HGF, Hepatocyte growth factor, Homo sapiens

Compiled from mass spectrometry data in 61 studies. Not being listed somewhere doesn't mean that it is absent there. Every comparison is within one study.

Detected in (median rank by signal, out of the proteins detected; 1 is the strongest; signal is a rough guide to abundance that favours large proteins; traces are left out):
  JJN-3 cells | #330 of 8400 (1 study)
  LP-1 cells | #550 of 8100 (1 study)
  cancer cell lines | #780 of 7300 (1 study)
  midbrain organoids | #810 of 6300 (1 study)
  inner limiting membrane | #270 of 670 (1 study)
  lentoid bodies | #1100 of 8700 (1 study)
  KM12SM cells | #960 of 6700 (1 study)
  MRC-5 cells | #920 of 5900 (1 study)
  placenta barrier model | #1200 of 7000 (1 study)
  amniotic fluid | #620 of 1700 (2 studies, 270 to 980)
  A2780 cells | #1200 of 6100 (4 studies, 120 to 3600)
  MRC-5 cells (Homo sapiens with Simian adenovirus Y25 with Severe acute respiratory syndrome coronavirus 2) | #1300 of 5900 (1 study)
  BE(2)-C cells | #1700 of 7400 (1 study)
  epiretinal membrane | #700 of 1200 (1 study)
  iPSC-derived cardioids | #1400 of 4600 (1 study)
  CHP-212 cells | #950 of 1900 (1 study)
  prostate cancer cells | #2500 of 9600 (1 study)
  placental villi | #1400 of 3200 (1 study)
  placental villi (Homo sapiens with Zika virus) | #1500 of 3200 (1 study)
  OPM-2 cells | #2500 of 8100 (1 study)
  KM12C cells | #2400 of 6800 (1 study)
  cardiac organoids | #2500 of 6600 (1 study)
  cholangiocytes | #3000 of 7500 (1 study)
  high-grade glioma | #2400 of 4600 (1 study)
  pancreatic cancer cells | #2300 of 4000 (1 study)
  soleus muscle | #2800 of 5800 (1 study)
  dental pulp stem cells | #2500 of 4400 (1 study)
  U937 cells | #3200 of 7300 (1 study)
  3D bone model | #2200 of 3300 (1 study)
  carotid atherosclerotic plaque | #2500 of 4400 (1 study)
  mesenchymal stem cells | #3200 of 6300 (1 study)
  RKO cells | #3700 of 7100 (2 studies, 2400 to 5100)
  luminal progenitor cells | #3400 of 5800 (1 study)
  HFFF-TERT fibroblasts (Homo sapiens with Human betaherpesvirus 5) | #4200 of 7800 (1 study)
  tumor pericytes | #3700 of 5600 (1 study)
  KG-1 cells | #4000 of 6000 (1 study)
  choroid plexus organoids | #4200 of 6300 (1 study)
  SH-SY5Y cells | #5000 of 8400 (2 studies, 4200 to 5700)
  lymphoma cell lines | #6200 of 9100 (1 study)

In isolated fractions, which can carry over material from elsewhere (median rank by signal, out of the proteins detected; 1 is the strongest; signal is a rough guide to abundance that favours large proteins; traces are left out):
  cancer-associated fibroblasts, culture medium | #37 of 440 (1 study)
  trophectoderm stem cells, extracellular vesicles | #240 of 2300 (1 study)
  ASC52telo cells, extracellular vesicles | #390 of 3700 (1 study)
  fibroblasts, culture medium | #160 of 620 (1 study)
  cardiac progenitor cells, extracellular vesicles | #220 of 1100 (1 study)
  SK-N-AS cells, plasma membrane | #450 of 4400 (1 study)
  pancreatic stellate cells, culture medium | #440 of 2100 (1 study)
  mesenchymal stromal cells, extracellular vesicles | #460 of 2200 (1 study)
  aorta, heparin cation exchange peak | #460 of 1900 (1 study)
  engineered vascular tissue, ECM-enriched extract (guanidine) | #1000 of 7800 (1 study)
  engineered vascular tissue, soluble extract | #1400 of 8100 (1 study)

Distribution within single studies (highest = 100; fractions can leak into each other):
  HCC1599 cells 100, HCC2157 cells 61, BT-549 cells 49, MDA-MB-468 cells 43, down to HCC1937 cells 34
  RKO cells 100, HT-29 cells 14, induced pluripotent stem cells 10
  SK-N-AS cells 100, HEK293T cells 30, CAL-33 cells 12, Jurkat cells 10
  A2780 cells 100

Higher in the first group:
  conversion into adipocyte-like cells vs non-converted fibroblasts — normal human dermal fibroblasts cultured in vitro — quantified only in Adipocyte-like (n=6)
  imatinib-resistant ImR vs parental K562, both drug-free — human K562 chronic myeloid leukemia cells and their imatinib-resistant derivative ImR — 2.4× (n=4)
  doxycycline-induced EWSR1-FLI1 knockdown vs untreated — human SK-ES-1 Ewing sarcoma cells with doxycycline-inducible EWSR1-FLI1 shRNA — 1.5× (n=3)
  temozolomide for 3 days vs untreated — human U251 glioblastoma cells under continuous temozolomide treatment — 1.8× (n=5)
  temozolomide for 13 days vs untreated — human U251 glioblastoma cells under continuous temozolomide treatment — 5.9× (n=5)
  temozolomide for 21 days vs untreated — human U251 glioblastoma cells under continuous temozolomide treatment — 2.6× (n=5)

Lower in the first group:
  about 31-33 weeks vs about 20 weeks of gestation — albumin-depleted amniotic fluid from pregnant women — 1.5× (n=7)
  CHIR99021 vs untreated — concentrated conditioned medium of human bone marrow-derived multipotent stromal cells cultured in serum-free medium — 1.7× (n=4)
  CHIR99021 plus IFN-gamma vs untreated — concentrated conditioned medium of human bone marrow-derived multipotent stromal cells cultured in serum-free medium — 1.7× (n=4)
  venetoclax-azacitidine resistant subline vs parental — human HL-60 acute myeloid leukemia cells — 2.5× (n=4)
  day 2 vs day 0 of adipogenic induction, no inhibitor — human mesenchymal stem cells during induced adipogenic differentiation — 3.4× (n=3)
  SHP099 vs DMSO — conditioned medium of human pancreatic stellate cells — 1.7× (n=3)
  differentiated vs undifferentiated, wild type — human SH-SY5Y neuroblastoma cells — 2.3× (n=3)

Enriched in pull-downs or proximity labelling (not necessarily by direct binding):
  nanoparticle set A enrichment vs no nanoparticles — human cerebrospinal fluid peptides in the flow-through of mixed-mode anion exchange glycopeptide enrichment — quantified only in Nanoparticle A (n=2)
  nanoparticle set B enrichment vs no nanoparticles — human cerebrospinal fluid peptides in the flow-through of mixed-mode anion exchange glycopeptide enrichment — quantified only in Nanoparticle B (n=2)

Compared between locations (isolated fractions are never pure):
  heparin cation exchange peak vs protein extract — guanidine-HCl extracts of thoracic aortic aneurysm tissue from patients — 9.1× higher (n=4)
  CAF secretome vs colorectal cancer cell secretome — Homo sapiens culture medium — 4.7× higher (n=9)
  P1 subpopulation vs unfractionated bulk sEVs — Homo sapiens cardiac progenitor cells extracellular vesicles — quantified only in Bulk sEVs (n=4)
  RKO cells vs iPSCs — Homo sapiens — 9.7× higher (n=3)